**PAPOLA (Poly(A) polymerase alpha), Bos taurus [P25500]**

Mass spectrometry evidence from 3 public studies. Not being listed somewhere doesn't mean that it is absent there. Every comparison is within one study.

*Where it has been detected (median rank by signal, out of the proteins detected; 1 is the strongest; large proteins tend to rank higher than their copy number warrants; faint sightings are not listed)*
testis [#2100 of 4400 (1 study)]
submandibular gland [#2100 of 3100 (1 study)]
granulosa cells [#2800 of 4100 (1 study)]